**C27F2.9 JmjC domain-containing protein in Caenorhabditis elegans**

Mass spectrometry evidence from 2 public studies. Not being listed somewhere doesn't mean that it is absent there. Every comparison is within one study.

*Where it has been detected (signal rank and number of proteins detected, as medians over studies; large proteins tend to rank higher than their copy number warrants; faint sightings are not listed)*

young adult  no. 2400 of 5400 (1 study)

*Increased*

ncl-1 RNAi vs control RNAi at adult day 6 [whole adult Caenorhabditis elegans worms fed E. coli HT115]: 1.9-fold (n=5)
ncl-1 RNAi vs control RNAi at adult day 12 [whole adult Caenorhabditis elegans worms fed E. coli HT115]: 1.6-fold (n=5)